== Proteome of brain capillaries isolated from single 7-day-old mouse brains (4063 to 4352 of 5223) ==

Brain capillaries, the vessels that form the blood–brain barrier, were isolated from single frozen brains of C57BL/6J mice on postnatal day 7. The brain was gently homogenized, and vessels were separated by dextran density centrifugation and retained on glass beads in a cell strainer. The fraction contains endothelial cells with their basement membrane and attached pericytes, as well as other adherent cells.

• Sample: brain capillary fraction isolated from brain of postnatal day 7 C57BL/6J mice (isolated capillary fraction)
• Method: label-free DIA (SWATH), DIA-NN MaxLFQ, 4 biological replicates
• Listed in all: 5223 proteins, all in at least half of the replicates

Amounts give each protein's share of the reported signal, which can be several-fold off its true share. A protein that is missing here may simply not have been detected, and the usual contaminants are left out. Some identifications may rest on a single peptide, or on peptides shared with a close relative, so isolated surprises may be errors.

Sgcd (Delta-sarcoglycan): 12 ppm; Tspyl5 (Testis-specific Y-encoded-like protein 5): 12 ppm, found in 3 of 4; Hs1bp3 (HCLS1-binding protein 3): 12 ppm; Rhoa (Transforming protein RhoA): 12 ppm; Fbxl20 (F-box/LRR-repeat protein 20): 12 ppm; Xxylt1 (Xyloside xylosyltransferase 1): 12 ppm; Smndc1 (Survival of motor neuron-related-splicing factor 30): 12 ppm; Inf2 (Inverted formin-2): 12 ppm, found in 2 of 4; Mlc1 (Membrane protein MLC1): 12 ppm.
Dlg4/Dlg1/Dlg2 (Disks large homolog 4): 12 ppm, found in 3 of 4; Trim67 (Tripartite motif-containing protein 67): 12 ppm, found in 3 of 4; Mtfr1l (Mitochondrial fission regulator 1-like): 12 ppm; Hpcal4 (Hippocalcin-like protein 4): 12 ppm; Snx1 (Sorting nexin-1): 12 ppm; Use1 (Vesicle transport protein USE1): 12 ppm; Chmp5 (Charged multivesicular body protein 5): 12 ppm; Chgb (Secretogranin-1): 12 ppm, found in 3 of 4; Ranbp3 (Ran-binding protein 3): 12 ppm, found in 3 of 4.
Tbc1d5 (TBC1 domain family member 5): 12 ppm, found in 3 of 4; Cul4a (Cullin-4A): 12 ppm; Pnma8b (PNMA family member 8B): 12 ppm; Nit1 (Deaminated glutathione amidase): 12 ppm; Ttc19 (Tetratricopeptide repeat protein 19, mitochondrial): 12 ppm, found in 3 of 4; Gpkow (G-patch domain and KOW motifs-containing protein): 12 ppm; Ddx56 (Probable ATP-dependent RNA helicase DDX56): 12 ppm; Dnajb4/Dnajb1 (DnaJ homolog subfamily B member 4): 12 ppm, found in 3 of 4; Znf865 (Zinc finger protein 865): 12 ppm.
Tdrd3 (Tudor domain-containing protein 3): 12 ppm; Ints7 (Integrator complex subunit 7): 12 ppm; Epha4/Epha5 (Ephrin type-A receptor 4): 12 ppm; Ttc3 (E3 ubiquitin-protein ligase TTC3): 12 ppm, found in 3 of 4; Washc5 (WASH complex subunit 5): 12 ppm; P2rx4 (P2X purinoceptor 4): 12 ppm; Pigo (GPI ethanolamine phosphate transferase 3, catalytic subunit): 12 ppm; Dolk (Dolichol kinase): 12 ppm; Trmu (Mitochondrial tRNA-specific 2-thiouridylase 1): 12 ppm.
Cnbp (CCHC-type zinc finger nucleic acid binding protein): 12 ppm; Spire1 (Protein spire homolog 1): 12 ppm, found in 2 of 4; Cstb (Cystatin-B): 12 ppm; Phpt1 (14 kDa phosphohistidine phosphatase): 12 ppm; Rbm12 (RNA-binding protein 12): 12 ppm; Prkrip1 (PRKR-interacting protein 1): 12 ppm; Csk (Tyrosine-protein kinase CSK): 12 ppm; Trim25 (E3 ubiquitin/ISG15 ligase TRIM25): 12 ppm; Nfasc (Neurofascin): 12 ppm, found in 3 of 4.
Dgkb (Diacylglycerol kinase beta): 12 ppm; Lmo7 (LIM domain only 7): 12 ppm; Atxn2 (Ataxin-2): 12 ppm; Ppil2 (RING-type E3 ubiquitin-protein ligase PPIL2): 12 ppm, found in 2 of 4; Smpd1 (Sphingomyelin phosphodiesterase): 12 ppm; Nwd2 (NACHT and WD repeat domain-containing protein 2): 12 ppm; Adprh (ADP-ribosylhydrolase ARH1): 12 ppm; Nrxn2 (Neurexin-2): 12 ppm; Hbs1l (HBS1-like protein): 12 ppm.
Coq6 (Ubiquinone biosynthesis monooxygenase COQ6, mitochondrial): 12 ppm; Mios (GATOR2 complex protein MIOS): 12 ppm; Sestd1 (SEC14 domain and spectrin repeat-containing protein 1): 12 ppm, found in 3 of 4; Apoh (Beta-2-glycoprotein 1): 12 ppm; Nrxn1 (Neurexin-1): 12 ppm; Nudt4/Nudt3 (Diphosphoinositol polyphosphate phosphohydrolase 2): 12 ppm, found in 3 of 4; Pitpnm1 (Membrane-associated phosphatidylinositol transfer protein 1): 12 ppm; Dnajc1 (DnaJ homolog subfamily C member 1): 12 ppm; B3glct (Beta-1,3-glucosyltransferase): 12 ppm.
Zswim8 (Zinc finger SWIM domain-containing protein 8): 12 ppm; Mars2 (Methionine--tRNA ligase, mitochondrial): 12 ppm; Chmp2b (Charged multivesicular body protein 2b): 12 ppm; Cyp7b1 (Cytochrome P450 7B1): 12 ppm, found in 3 of 4; Ttc23l (Tetratricopeptide repeat protein 23-like): 12 ppm; Akap8l (A-kinase anchor protein 8-like): 12 ppm; Kdm1b (Lysine-specific histone demethylase 1B): 12 ppm; Tenm2 (Teneurin-2): 12 ppm; Camk4 (Calcium/calmodulin-dependent protein kinase type IV): 12 ppm.
Rock2 (Rho-associated protein kinase 2): 12 ppm; Dpy19l4 (Probable C-mannosyltransferase DPY19L4): 12 ppm; Adprs (ADP-ribosylhydrolase ARH3): 12 ppm; Ado (2-aminoethanethiol dioxygenase): 12 ppm; Nt5e (5'-nucleotidase): 12 ppm; Slc8a2 (Sodium/calcium exchanger 2): 12 ppm; Rnpep (Aminopeptidase B): 12 ppm; Atp13a3 (Polyamine-transporting ATPase 13A3): 12 ppm; Pepd (Xaa-Pro dipeptidase): 12 ppm.
Kdelr2 (ER lumen protein-retaining receptor 2): 12 ppm; Tmem59 (Transmembrane protein 59): 12 ppm; Pum1 (Pumilio homolog 1): 12 ppm; Prex1 (Phosphatidylinositol 3,4,5-trisphosphate-dependent Rac exchanger 1 protein): 12 ppm; Pdcl3 (Phosducin-like protein 3): 12 ppm, found in 3 of 4; Dpy19l3 (Protein C-mannosyl-transferase DPY19L3): 12 ppm; Rela (Transcription factor p65): 12 ppm; Pold1 (DNA polymerase delta catalytic subunit): 12 ppm; Lpcat4 (Lysophospholipid acyltransferase LPCAT4): 12 ppm.
Tnrc6b (Trinucleotide repeat-containing gene 6B protein): 12 ppm, found in 3 of 4; Ppp1r9a (Protein phosphatase 1, regulatory subunit 9A): 12 ppm, found in 3 of 4; Gatb (Glutamyl-tRNA(Gln) amidotransferase subunit B, mitochondrial): 12 ppm, found in 3 of 4; Ints8 (Integrator complex subunit 8): 12 ppm; Vps28 (Vacuolar protein sorting-associated protein 28 homolog): 12 ppm; Soat1 (Sterol O-acyltransferase 1): 12 ppm; Rabl6 (Rab-like protein 6): 12 ppm; Ptprj (Receptor-type tyrosine-protein phosphatase eta): 12 ppm; Ecpas (Proteasome adapter and scaffold protein ECM29): 12 ppm.
Mafg (Transcription factor MafG): 12 ppm; Kpna2 (Importin subunit alpha-1): 12 ppm; Bcl2l1 (Bcl-2-like protein 1): 12 ppm; Rdh10 (Retinol dehydrogenase 10): 12 ppm; Cux1 (Homeobox protein cut-like 1): 12 ppm; Mrps11 (Small ribosomal subunit protein uS11m): 12 ppm; Ap1s2 (AP-1 complex subunit sigma-2): 11 ppm; Gtf2f2 (General transcription factor IIF subunit 2): 11 ppm; Cdkl4 (Cyclin-dependent kinase-like 4): 11 ppm, found in 2 of 4.
Plcb3 (1-phosphatidylinositol 4,5-bisphosphate phosphodiesterase beta-3): 11 ppm; Mcm6 (DNA replication licensing factor MCM6): 11 ppm; Ube3c (Ubiquitin-protein ligase E3C): 11 ppm; Efhd2 (EF-hand domain-containing protein D2): 11 ppm; Syt7 (Synaptotagmin-7): 11 ppm; Pxmp4 (Peroxisomal membrane protein 4): 11 ppm; Pno1 (RNA-binding protein PNO1): 11 ppm; Kdm5a (Lysine-specific demethylase 5A): 11 ppm; Gstz1 (Maleylacetoacetate isomerase): 11 ppm.
Map2k1/Map2k2 (Dual specificity mitogen-activated protein kinase kinase 1): 11 ppm, found in 3 of 4; Slc50a1 (Sugar transporter SWEET1): 11 ppm; Ranbp10 (Ran-binding protein 10): 11 ppm; Aprt (Adenine phosphoribosyltransferase): 11 ppm; Nlgn3 (Neuroligin-3): 11 ppm, found in 3 of 4; Dtx3l (E3 ubiquitin-protein ligase DTX3L): 11 ppm; Polr1c (DNA-directed RNA polymerases I and III subunit RPAC1): 11 ppm; Rpp30 (Ribonuclease P protein subunit p30): 11 ppm; Cog5 (Conserved oligomeric Golgi complex subunit 5): 11 ppm.
Tbp (TATA-box-binding protein): 11 ppm; Ube4a (Ubiquitin conjugation factor E4 A): 11 ppm; Vps4b/Vps4a (Vacuolar protein sorting-associated protein 4B): 11 ppm; Cyp46a1 (Cholesterol 24-hydroxylase): 11 ppm, found in 3 of 4; Papola (Poly(A) polymerase alpha): 11 ppm, found in 3 of 4; Ube2e3 (Ubiquitin-conjugating enzyme E2 E3): 11 ppm; Wnk2 (Serine/threonine-protein kinase WNK2): 11 ppm; Cwc15 (Spliceosome-associated protein CWC15 homolog): 11 ppm; Hspbp1 (Hsp70-binding protein 1): 11 ppm, found in 3 of 4.
Pvr (Poliovirus receptor): 11 ppm; Trappc9 (Trafficking protein particle complex subunit 9): 11 ppm; Slc5a5 (Sodium/iodide cotransporter): 11 ppm; Myo9a (Unconventional myosin-IXa): 11 ppm, found in 3 of 4; Timm10b (Mitochondrial import inner membrane translocase subunit Tim10 B): 11 ppm; Srgap1 (SLIT-ROBO Rho GTPase-activating protein 1): 11 ppm; B3galt6 (Beta-1,3-galactosyltransferase 6): 11 ppm; Eif2b3 (Eukaryotic translation initiation factor 2B, subunit 3): 11 ppm; Chchd1 (Small ribosomal subunit protein mS37): 11 ppm.
Taf4 (TATA-box-binding protein-associated factor 4): 11 ppm; Kiaa2013 (Uncharacterized protein KIAA2013): 11 ppm; Fcho2 (F-BAR domain only protein 2): 11 ppm; Lpgat1 (Acyl-CoA:lysophosphatidylglycerol acyltransferase 1): 11 ppm; Dhx36 (ATP-dependent DNA/RNA helicase DHX36): 11 ppm; Rabgap1 (Rab GTPase-activating protein 1): 11 ppm, found in 3 of 4; Baz1a (Bromodomain adjacent to zinc finger domain protein 1A): 11 ppm; Steep1 (STING ER exit protein): 11 ppm; Cox17 (Cytochrome c oxidase copper chaperone): 11 ppm.
Ercc4 (DNA repair endonuclease XPF): 11 ppm; Pkn1 (Serine/threonine-protein kinase N1): 11 ppm; Babam2 (BRISC and BRCA1-A complex member 2): 11 ppm; Gbe1 (1,4-alpha-glucan-branching enzyme): 11 ppm, found in 3 of 4; Nagpa (N-acetylglucosamine-1-phosphodiester alpha-N-acetylglucosaminidase): 11 ppm; Nars2 (Asparaginyl-tRNA synthetase): 11 ppm, found in 3 of 4; Slc22a1/Slc22a2 (Solute carrier family 22 member 1): 11 ppm; Ptk2b (Protein-tyrosine kinase 2-beta): 11 ppm, found in 2 of 4; Rida (2-iminobutanoate/2-iminopropanoate deaminase): 11 ppm.
Mmp14 (Matrix metalloproteinase-14): 11 ppm; Pdxdc1 (Pyridoxal-dependent decarboxylase domain-containing protein 1): 11 ppm; Naa40 (N-alpha-acetyltransferase 40): 11 ppm, found in 3 of 4; Pik3c3 (Phosphatidylinositol 3-kinase catalytic subunit type 3): 11 ppm, found in 3 of 4; Man2a2 (Alpha-mannosidase 2x): 11 ppm; Gart (Trifunctional purine biosynthetic protein adenosine-3): 11 ppm; Eif2a (Eukaryotic translation initiation factor 2A): 11 ppm; Dnajc30 (DnaJ homolog subfamily C member 30, mitochondrial): 11 ppm; Leng8 (Leukocyte receptor cluster member 8 homolog): 11 ppm.
Pramel15 (PRAME-like 15): 11 ppm, found in 2 of 4; Sar1a (Small COPII coat GTPase SAR1A): 11 ppm; Relch (RAB11-binding protein RELCH): 11 ppm, found in 3 of 4; Ube2d2 (Ubiquitin-conjugating enzyme E2 D2): 11 ppm; Dlg2 (Disks large homolog 2): 11 ppm; Rhoj (Rho-related GTP-binding protein RhoJ): 11 ppm; Bet1 (BET1 homolog): 11 ppm; Ppme1 (Protein phosphatase methylesterase 1): 11 ppm; Tbl1xr1/Tbl1x (F-box-like/WD repeat-containing protein TBL1XR1): 11 ppm, found in 3 of 4.
Usp47 (Ubiquitin carboxyl-terminal hydrolase 47): 11 ppm; Pitpnb (Phosphatidylinositol transfer protein beta isoform): 11 ppm; Plaa (Phospholipase A-2-activating protein): 11 ppm, found in 2 of 4; Znf592 (Zinc finger protein 592): 11 ppm; Zw10 (Centromere/kinetochore protein zw10 homolog): 11 ppm; Ep300 (Histone acetyltransferase p300): 11 ppm; Exosc4 (Exosome complex component RRP41): 11 ppm; Znf280c (Zinc finger protein 280C): 11 ppm; Hfe (Hereditary hemochromatosis protein homolog): 11 ppm.
Wwox (WW domain-containing oxidoreductase): 11 ppm; Wdr47 (WD repeat-containing protein 47): 11 ppm; Coa5 (Cytochrome c oxidase assembly factor 5): 11 ppm; Rnf121 (E3 ubiquitin ligase Rnf121): 11 ppm; Snx14 (Sorting nexin-14): 11 ppm; Commd4 (COMM domain-containing protein 4): 11 ppm; Rasa3 (Ras GTPase-activating protein 3): 11 ppm; Grwd1 (Glutamate-rich WD repeat-containing protein 1): 11 ppm; Sos1 (Son of sevenless homolog 1): 11 ppm, found in 3 of 4.
Dnajb1 (DnaJ homolog subfamily B member 1): 11 ppm, found in 3 of 4; Pam (Peptidyl-glycine alpha-amidating monooxygenase): 11 ppm; Kdm3a (Lysine-specific demethylase 3A): 10 ppm, found in 3 of 4; Reps1 (RalBP1-associated Eps domain-containing protein 1): 10 ppm; Adap1 (ArfGAP with dual PH domains 1): 10 ppm; Acap2 (Arf-GAP with coiled-coil, ANK repeat and PH domain-containing protein 2): 10 ppm, found in 3 of 4; Taf5 (Transcription initiation factor TFIID subunit 5): 10 ppm; Pop1 (Processing of 1, ribonuclease P/MRP family, (S. cerevisiae)): 10 ppm; Pitpnc1 (Cytoplasmic phosphatidylinositol transfer protein 1): 10 ppm.
Nol9 (Polynucleotide 5'-hydroxyl-kinase NOL9): 10 ppm; Mcm3ap (Germinal-center associated nuclear protein): 10 ppm; Tab1 (TGF-beta-activated kinase 1 and MAP3K7-binding protein 1): 10 ppm; Ric8a (Chaperone Ric-8A): 10 ppm; Vcpip1 (Deubiquitinating protein VCPIP1): 10 ppm, found in 3 of 4; Adam22 (Disintegrin and metalloproteinase domain-containing protein 22): 10 ppm, found in 3 of 4; Mterf2 (Transcription termination factor 2, mitochondrial): 10 ppm; Rab39b (Ras-related protein Rab-39B): 10 ppm, found in 3 of 4; Phldb1 (Pleckstrin homology-like domain family B member 1): 10 ppm, found in 3 of 4.
Pex16 (Peroxisomal membrane protein PEX16): 10 ppm, found in 3 of 4; Exosc1 (Exosome complex component CSL4): 10 ppm; Ppp2r5e (Serine/threonine-protein phosphatase 2A 56 kDa regulatory subunit epsilon isoform): 10 ppm; Rab30 (Ras-related protein Rab-30): 10 ppm; Dnajc17 (DnaJ homolog subfamily C member 17): 10 ppm; Ebf3/Ebf2/Ebf1 (Transcription factor COE3): 10 ppm, found in 3 of 4; Gfra2 (GDNF family receptor alpha-2): 10 ppm, found in 3 of 4; Mbd1 (Methyl-CpG-binding domain protein 1): 10 ppm; Fen1 (Flap endonuclease 1): 10 ppm, found in 3 of 4.
Paqr4 (Progestin and adipoQ receptor family member 4): 10 ppm; Sez6l2 (Seizure 6-like protein 2): 10 ppm; Rcor1 (REST corepressor 1): 10 ppm, found in 3 of 4; Eef1e1 (Eukaryotic translation elongation factor 1 epsilon-1): 10 ppm, found in 2 of 4; Cops7b (COP9 signalosome complex subunit 7b): 10 ppm; Rab3b (Ras-related protein Rab-3B): 10 ppm, found in 2 of 4; Guf1 (Translation factor Guf1, mitochondrial): 10 ppm; Tpd52l1 (Tumor protein D53): 10 ppm, found in 3 of 4; Fut9 (4-galactosyl-N-acetylglucosaminide 3-alpha-L-fucosyltransferase 9): 10 ppm, found in 3 of 4.
Dimt1 (Dimethyladenosine transferase): 10 ppm; Dennd4c (DENN domain-containing protein 4C): 10 ppm; Pigm (GPI alpha-1,4-mannosyltransferase I, catalytic subunit): 10 ppm; Nt5c (5'(3')-deoxyribonucleotidase, cytosolic type): 10 ppm, found in 3 of 4; Foxp1 (Forkhead box protein P1): 10 ppm; Nop14 (Nucleolar protein 14): 10 ppm; Mphosph10 (U3 small nucleolar ribonucleoprotein protein MPP10): 10 ppm; Tomm34 (Mitochondrial import receptor subunit TOM34): 10 ppm; Mpi (Mannose-6-phosphate isomerase): 10 ppm.
Mvb12b (Multivesicular body subunit 12B): 10 ppm; Emp3 (Epithelial membrane protein 3): 10 ppm; Atg3 (Ubiquitin-like-conjugating enzyme ATG3): 10 ppm, found in 3 of 4; Tgfb1 (Transforming growth factor beta-1 proprotein): 10 ppm; Cpt1c (Palmitoyl thioesterase CPT1C): 10 ppm, found in 3 of 4; Arhgef17 (Rho guanine nucleotide exchange factor 17): 10 ppm; Carm1 (Histone-arginine methyltransferase CARM1): 10 ppm; Smim11 (Small integral membrane protein 11): 10 ppm; Larp4b (La-related protein 4B): 10 ppm.
Pclo (Protein piccolo): 10 ppm; Timmdc1 (Complex I assembly factor TIMMDC1, mitochondrial): 10 ppm; L2hgdh (L-2-hydroxyglutarate dehydrogenase, mitochondrial): 10 ppm; Meak7 (MTOR-associated protein MEAK7): 10 ppm, found in 3 of 4; Rbbp5 (Retinoblastoma-binding protein 5): 10 ppm; Sdf2l1 (Stromal cell-derived factor 2-like protein 1): 10 ppm, found in 2 of 4; Septin10 (Septin-10): 10 ppm; Rpa2 (Replication protein A 32 kDa subunit): 10 ppm; Nup153 (Nuclear pore complex protein Nup153): 10 ppm.
Vps13d (Vacuolar protein sorting 13D): 9.9 ppm; Nans (N-acetylneuraminate-9-phosphate synthase): 9.9 ppm; Nrgn (Neurogranin): 9.9 ppm; Tfdp1 (Transcription factor Dp-1): 9.9 ppm; Cntfr (Ciliary neurotrophic factor receptor subunit alpha): 9.9 ppm, found in 3 of 4; Ttll12 (Tubulin--tyrosine ligase-like protein 12): 9.9 ppm, found in 3 of 4; Me1 (NADP-dependent malic enzyme): 9.9 ppm, found in 3 of 4; Ptprs (Receptor-type tyrosine-protein phosphatase S): 9.9 ppm; Bltp2 (Bridge-like lipid transfer protein family member 2): 9.9 ppm, found in 2 of 4.
Rnf14 (E3 ubiquitin-protein ligase RNF14): 9.9 ppm, found in 3 of 4; Arhgap35 (Rho GTPase-activating protein 35): 9.9 ppm, found in 3 of 4; Gpr180 (Integral membrane protein GPR180): 9.8 ppm; Icmt (Protein-S-isoprenylcysteine O-methyltransferase): 9.8 ppm; Btbd17 (BTB/POZ domain-containing protein 17): 9.8 ppm, found in 3 of 4; Sdk1 (Protein sidekick-1): 9.8 ppm; Gja5 (Gap junction alpha-5 protein): 9.8 ppm; Psme2 (Proteasome activator complex subunit 2): 9.8 ppm; Gria1/Gria2 (Glutamate receptor 1): 9.8 ppm.
Rdh13 (Retinol dehydrogenase 13): 9.8 ppm; Prxl2b (Prostamide/prostaglandin F synthase): 9.8 ppm; Siae (Sialate O-acetylesterase): 9.8 ppm, found in 3 of 4; Slc19a1 (Reduced folate transporter): 9.8 ppm; Ppp1r18 (Phostensin): 9.8 ppm; Exosc3 (Exosome complex component RRP40): 9.8 ppm; Morf4l1 (Mortality factor 4-like protein 1): 9.7 ppm, found in 3 of 4; Slain2 (SLAIN motif-containing protein 2): 9.7 ppm; Kirrel1 (Kin of IRRE-like protein 1): 9.7 ppm.
Trmt112 (Multifunctional methyltransferase subunit TRM112-like protein): 9.7 ppm, found in 3 of 4; AW551984 (Expressed sequence AW551984): 9.7 ppm.